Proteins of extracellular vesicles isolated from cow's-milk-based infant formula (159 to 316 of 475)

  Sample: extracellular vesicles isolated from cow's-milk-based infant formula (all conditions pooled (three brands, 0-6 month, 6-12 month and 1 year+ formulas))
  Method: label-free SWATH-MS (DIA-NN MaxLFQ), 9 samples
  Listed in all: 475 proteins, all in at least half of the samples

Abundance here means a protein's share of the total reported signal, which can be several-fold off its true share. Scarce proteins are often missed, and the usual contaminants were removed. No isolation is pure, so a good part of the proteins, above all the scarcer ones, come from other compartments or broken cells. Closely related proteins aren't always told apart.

Protein HP-25 homolog 2 (Q2KIU3): 0.034%, annotated in: secreted; Nucleoside diphosphate kinase B (NME2) [Q3T0Q4]: 0.034%, annotated in: cytoplasm and cell projection; Peptidyl-prolyl cis-trans isomerase FKBP1A (FKBP1A) [P18203]: 0.034%, annotated in: cytoplasm and cytosol; Peptidyl-prolyl cis-trans isomerase B (PPIB) [P80311]: 0.033%, annotated in: endoplasmic reticulum and melanosome; CIDEA protein (CIDEA) [A4FUX1]: 0.033%; RAB2B, member RAS oncogene family (RAB2A) [A0A3Q1M7J6]: 0.033%; Apolipoprotein A-IV (APOA4) [Q32PJ2]: 0.033%, annotated in: secreted; Metalloproteinase inhibitor 3 (TIMP3) [P79121]: 0.032%, annotated in: secreted and extracellular space; Cartilage acidic protein 1 (CRTAC1) [A0A3Q1LN98]: 0.032%; C4a anaphylatoxin (C4A) [E1BH06]: 0.031%; G-protein coupled receptor family C group 5 member C (GPRC5C) [Q2YDG0]: 0.031%, annotated in: cell membrane; Haptoglobin (HP) [Q2TBU0]: 0.031%, annotated in: secreted and extracellular space; Protein kinase C-binding protein NELL2 (NELL2) [A6QR11]: 0.03%, annotated in: secreted; Spermadhesin-1 (SPADH1) [P29392]: 0.03%, annotated in: secreted; Heat shock protein family A (Hsp70) member 6 (HSPA6) [F1MWU9]: 0.03%; Plasminogen (PLG) [P06868]: 0.028%, annotated in: secreted; Dystroglycan 1 (DAG1) [O18738]: 0.028%, annotated in: secreted and extracellular space.
Prosaposin (PSAP) [P26779]: 0.028%, annotated in: lysosome and secreted; SERPIN domain-containing protein (LOC784932) [A0A0A0MPA0]: 0.027%; Complement C4 (C4) [P01030]: 0.027%, annotated in: secreted and cell surface; 45 kDa calcium-binding protein (SDF4) [Q3ZBZ1]: 0.027%, annotated in: Golgi; L-lactate dehydrogenase B chain (LDHB) [Q5E9B1]: 0.027%, annotated in: cytoplasm and mitochondrion; Thrombospondin-1 (THBS1) [Q28178]: 0.027%, annotated in: secreted and cell surface; Galactose mutarotase (GALM) [Q5EA79]: 0.026%, annotated in: cytoplasm; Inter-alpha-trypsin inhibitor heavy chain H2 (ITIH2) [A0A3Q1LK49]: 0.026%; TSG101 protein (TSG101) [A3KN51]: 0.026%; Chitinase domain-containing protein 1 (CHID1) [Q5EAB4]: 0.026%, annotated in: secreted and lysosome; Signal peptidase complex subunit 3 (SPCS3) [Q3SZU5]: 0.025%, annotated in: endoplasmic reticulum; Serpin A3-8 (SERPINA3-8) [A6QPQ2]: 0.024%, annotated in: cytoplasmic vesicle and secretory vesicle; Protocadherin gamma subfamily A, 3 (PCDHGA3) [F1N3M3]: 0.024%; Syntaxin 3 (STX3) [A0A3Q1LYB4]: 0.024%; Serine protease HTRA1 (HTRA1) [F1N152]: 0.023%, annotated in: cell membrane and secreted; Ras-related protein Rap-1A (RAP1A) [P62833]: 0.023%, annotated in: cell membrane and cytoplasm; Lysosomal alpha-mannosidase (MAN2B1) [Q29451]: 0.023%, annotated in: lysosome.
Peptidoglycan recognition protein 1 (PGLYRP1) [Q8SPP7]: 0.022%, annotated in: secreted and cytoplasmic granule; Basigin (BSG) [F6RFP6]: 0.022%; Tetranectin (CLEC3B) [Q2KIS7]: 0.022%, annotated in: secreted; Alpha-enolase (ENO1) [Q9XSJ4]: 0.021%, annotated in: cytoplasm and cell membrane; Complement factor D (CFD) [Q3T0A3]: 0.021%, annotated in: secreted; Low affinity immunoglobulin gamma Fc region receptor II (FCGR2) [Q28110]: 0.021%, annotated in: cell membrane; STOM protein (STOM) [A8E4P3]: 0.021%; Serpin A3-5 (SERPINA3-5) [A2I7N1]: 0.021%, annotated in: cytoplasmic vesicle and secretory vesicle; Cathepsin Z (CTSZ) [P05689]: 0.02%, annotated in: lysosome; C4b-binding protein alpha chain (C4BPA) [Q28065]: 0.02%, annotated in: secreted; Cathepsin D (CTSD) [P80209]: 0.02%, annotated in: lysosome and melanosome; Renin receptor (ATP6AP2) [P81134]: 0.02%, annotated in: endoplasmic reticulum and lysosome; Calcium and integrin-binding protein 1 (CIB1) [Q17QE5]: 0.02%, annotated in: membrane and cell membrane; Inter-alpha-trypsin inhibitor heavy chain H1 (ITIH1) [Q0VCM5]: 0.02%, annotated in: secreted; Solute carrier family 5 member 1 (SLC5A1) [F1MD24]: 0.02%; Ethylmalonyl-CoA decarboxylase (ECHDC1) [Q2HJD5]: 0.02%, annotated in: cytoplasm and cytosol; Amine oxidase (SAO) [E1BJN3]: 0.019%.
Heat shock 70 kDa protein 13 (HSPA13) [Q2TBX4]: 0.019%, annotated in: microsome and endoplasmic reticulum; Na(+)/H(+) exchange regulatory cofactor NHE-RF1 (NHERF1) [Q3SZK8]: 0.019%, annotated in: cytoplasm and apical cell membrane; RNAse_Pc domain-containing protein (RNASE2) [F1MGC2]: 0.019%; PP1201 protein (TMBIM1) [Q6QRN7]: 0.019%; Lipoprotein lipase (LIPG) [A0A3Q1LR40]: 0.019%; Syntaxin binding protein 2 (STXBP2) [F1MHC2]: 0.019%; Malate dehydrogenase, cytoplasmic (MDH1) [Q3T145]: 0.019%, annotated in: cytoplasm and cytosol; Annexin A2 (ANXA2) [P04272]: 0.019%, annotated in: secreted and extracellular space; Nucleobindin-1 (NUCB1) [Q0P569]: 0.018%, annotated in: Golgi and cytoplasm; Uncharacterized protein (RAB6A) [A0A3Q1MBS7]: 0.018%; Alkaline phosphatase, tissue-nonspecific isozyme (ALPL) [P09487]: 0.018%, annotated in: cell membrane and extracellular vesicle membrane; Solute carrier family 7 member 4 (SLC7A4) [E1BCI3]: 0.018%; Cysteine-rich and transmembrane domain-containing protein 1 (CYSTM1) [Q32LK2]: 0.018%, annotated in: membrane; Putative protein-lysine deacylase ABHD14B (ABHD14B) [A7YY28]: 0.018%, annotated in: cytoplasm and nucleus; Ras-related protein Rab-13 (RAB13) [Q58DS5]: 0.018%, annotated in: cell membrane and cytoplasmic vesicle membrane; Sushi domain-containing protein (G3N0S9): 0.018%; Selenoprotein F (SELENOF) [A8YXY3]: 0.018%, annotated in: endoplasmic reticulum.
Toll-like receptor 2 (TLR2) [Q95LA9]: 0.018%, annotated in: membrane and cytoplasmic vesicle; Guanine nucleotide-binding protein G(i) subunit alpha-1 (GNAI1) [P63097]: 0.017%, annotated in: nucleus and cytoplasm; Aldehyde oxidase (AOX2) [E1BBX5]: 0.017%; Chitinase-3-like protein 1 (CHI3L1) [P30922]: 0.017%, annotated in: secreted and extracellular space; Glycerol-3-phosphate dehydrogenase [NAD(+)], cytoplasmic (GPD1) [Q5EA88]: 0.017%, annotated in: cytoplasm; Cystatin-B (CSTB) [P25417]: 0.017%, annotated in: cytoplasm; Pigment epithelium-derived factor (SERPINF1) [Q95121]: 0.017%, annotated in: secreted and melanosome; Protein OS-9 (OS9) [Q3MHX6]: 0.017%, annotated in: endoplasmic reticulum; Purine nucleoside phosphorylase (PNP) [P55859]: 0.017%, annotated in: cytoplasm; Endoplasmic reticulum chaperone BiP (HSPA5) [Q0VCX2]: 0.017%, annotated in: endoplasmic reticulum and melanosome; Leukocyte surface antigen CD47 (CD47) [Q9N0K1]: 0.017%, annotated in: cell membrane; Transforming growth factor beta receptor 3 (TGFBR3) [A0A3Q1M0W4]: 0.016%; Superoxide dismutase [Cu-Zn] (SOD1) [P00442]: 0.016%, annotated in: cytoplasm and nucleus; Leukocyte elastase inhibitor (SERPINB1) [Q1JPB0]: 0.016%, annotated in: secreted and cytoplasm; Kininogen-1 (KNG1) [P01044]: 0.016%, annotated in: secreted and extracellular space; Guanine nucleotide-binding protein G(I)/G(S)/G(O) subunit gamma-12 (GNG12) [Q28024]: 0.016%, annotated in: cell membrane; Glyceraldehyde-3-phosphate dehydrogenase (GAPDH) [P10096]: 0.016%, annotated in: cytoplasm and cytosol.
Angiogenin-2 (ANG2) [P80929]: 0.015%, annotated in: cytoplasmic vesicle and secretory vesicle lumen; Transmembrane channel-like protein (TMC4) [E1BNW4]: 0.015%; Acyl-CoA synthetase long chain family member 1 (ACSL1) [A0A3Q1LWT4]: 0.015%; Dehydrogenase/reductase (SDR family) member 1 (DHRS1) [Q2KIS4]: 0.015%; Charged multivesicular body protein 2A (CHMP2A) [Q3T0U5]: 0.015%; Guanine nucleotide-binding protein subunit alpha-11 (GNA11) [P38409]: 0.015%, annotated in: cell membrane and cytoplasm; 14-3-3 protein epsilon (YWHAE) [P62261]: 0.015%, annotated in: nucleus and cytoplasm; CD109 molecule (CD109) [A0A3Q1M6A2]: 0.015%; Methanethiol oxidase (SELENBP1) [Q2KJ32]: 0.015%, annotated in: nucleus and cytoplasm; IST1 homolog (IST1) [Q3ZBV1]: 0.015%, annotated in: cytoplasmic vesicle and cytoplasm; Monocarboxylate transporter 1 (SLC16A1) [Q3MHW6]: 0.015%, annotated in: cell membrane and basolateral cell membrane; RAB3D, member RAS oncogene family (RAB3D) [A0A3Q1MDS4]: 0.014%; RAS related (RRAS) [Q2TBH2]: 0.014%; Transketolase (TKT) [Q6B855]: 0.014%; Inorganic pyrophosphatase (PPA1) [P37980]: 0.014%, annotated in: cytoplasm; Parkinson disease protein 7 homolog (PARK7) [Q5E946]: 0.014%, annotated in: cell membrane and cytoplasm; Pyridoxal kinase (PDXK) [Q0II59]: 0.014%, annotated in: cytoplasm and cytosol.
Putative phospholipase B-like 2 (PLBD2) [Q2KIY5]: 0.014%, annotated in: lysosome; ZP domain-containing protein (ENG) [Q1RMV1]: 0.014%; Cadherin-1 (CDH1) [Q6R8F2]: 0.013%, annotated in: cell junction and adherens junction; Peroxiredoxin-1 (PRDX1) [Q5E947]: 0.013%, annotated in: cytoplasm; Phospholipid scramblase 2 (PLSCR2) [Q3ZBG9]: 0.013%, annotated in: membrane; Ras-related protein Rab-8A (RAB8A) [A4FV54]: 0.013%, annotated in: cell membrane and Golgi; Uncharacterized protein (G3N342): 0.013%; Guanine nucleotide-binding protein G(s) subunit alpha isoforms short (GNAS) [P04896]: 0.013%, annotated in: cell membrane; Cathepsin B (CTSB) [P07688]: 0.012%, annotated in: lysosome and melanosome; Alpha-2-antiplasmin (SERPINF2) [P28800]: 0.012%, annotated in: secreted; Arrestin domain containing 1 (ARRDC1) [A0A3Q1MQ92]: 0.012%; Retinol-binding protein 4 (RBP4) [P18902]: 0.012%, annotated in: secreted; Cystatin E/M (CST6) [Q5DPW9]: 0.012%; Mannan binding lectin serine peptidase 1 (MASP1) [F1MVS9]: 0.012%; Laminin subunit beta 1 (LAMB1) [A0A3Q1MY30]: 0.012%; Serum amyloid A protein (SAA3) [A0A3Q1M3H8]: 0.012%; Translationally-controlled tumor protein (TPT1) [Q5E984]: 0.012%, annotated in: cytoplasm.
Perilipin (PLIN3) [Q3SX32]: 0.012%; Collagen type XIV alpha 1 chain (COL14A1) [E1BA17]: 0.012%; Elongation factor 2 (EEF2) [Q3SYU2]: 0.012%, annotated in: cytoplasm and nucleus; Prominin 1 (PROM1) [F1MK52]: 0.011%; Heat shock 70 kDa protein 1B (HSPA1B/HSPA1A) [Q27965]: 0.011%, annotated in: cytoplasm and cytoskeleton; Cytoplasmic aconitate hydratase (ACO1) [Q0VCU1]: 0.011%, annotated in: cytoplasm and cytosol; Guanine nucleotide-binding protein G(o) subunit alpha (GNAO1) [P08239]: 0.011%, annotated in: cell membrane and membrane; J domain-containing protein (DNAJB9) [G3MZ88]: 0.011%; Profilin-1 (PFN1) [P02584]: 0.01%, annotated in: cytoplasm and cytoskeleton; Peroxiredoxin-4 (PRDX4) [Q9BGI2]: 0.01%, annotated in: cytoplasm and endoplasmic reticulum; Vacuolar protein sorting-associated protein 28 homolog (VPS28) [Q3T178]: 0.01%, annotated in: cell membrane and late endosome membrane; Complement factor I (CFI) [A0A3Q1N461]: 0.01%; Acyl-CoA synthetase long chain family member 3 (ACSL3) [F1MEX9]: 0.01%; Small COPII coat GTPase SAR1A (SAR1A) [Q3T0D7]: 0.01%, annotated in: endoplasmic reticulum and Golgi; Transforming growth factor beta-2 proprotein (TGFB2) [P21214]: 0.01%, annotated in: secreted and extracellular space; Solute carrier family 3 member 2 (SLC3A2) [F1N2B5]: 0.0097%; C4a anaphylatoxin (LOC107131209) [F1MVK1]: 0.0096%.
COL18A1 protein (COL18A1) [A8E654]: 0.0095%; Tryptophan--tRNA ligase, cytoplasmic (WARS1) [P17248]: 0.0095%, annotated in: cytoplasm; Angiotensinogen (AGT) [P01017]: 0.0095%, annotated in: secreted; GDP-4-keto-6-deoxy-D-mannose-3,5-epimerase-4-reductase (TSTA3) [A0A3Q1M2A1]: 0.0094%; Cation-transporting ATPase (ATP13A4) [F1N272]: 0.0094%; 14-3-3 protein zeta/delta (YWHAZ) [P63103]: 0.0092%, annotated in: cytoplasm and melanosome; Transmembrane channel-like protein (TMC5) [F1MIU3]: 0.009%; Tripeptidyl-peptidase 1 (TPP1) [Q0V8B6]: 0.009%, annotated in: lysosome and melanosome; Leucine rich repeat containing 26 (LRRC26) [G3N2S4]: 0.009%; Legumain (LGMN) [Q95M12]: 0.0089%, annotated in: lysosome; RAB5B, member RAS oncogene family (RAB5B) [F1MNI4]: 0.0086%; Ciliary neurotrophic factor receptor (CNTFR) [A0A3Q1LQY1]: 0.0086%; Eukaryotic peptide chain release factor subunit 1 (ETF1) [Q0VCX5]: 0.0085%, annotated in: cytoplasm; G protein subunit alpha i3 (GNAI3) [Q3ZCA7]: 0.0085%; Synaptosomal-associated protein (SNAP23) [Q2T9M8]: 0.0083%; Actin, aortic smooth muscle (ACTA2/ACTG2) [P62739]: 0.0083%, annotated in: cytoplasm and cytoskeleton; Lipocln_cytosolic_FA-bd_dom domain-containing protein (LOC783399) [G3MZU3]: 0.0083%.
Hepsin (HPN) [A0A3Q1M1P8]: 0.0082%; Heme-binding protein 1 (HEBP1) [Q148C9]: 0.0082%, annotated in: cytoplasm; FAM20C golgi associated secretory pathway kinase (FAM20C) [A0A3Q1N5X6]: 0.0081%; Vitronectin (VTN) [Q3ZBS7]: 0.008%; Interleukin 17 receptor E like (IL17REL) [G3N0X3]: 0.0079%.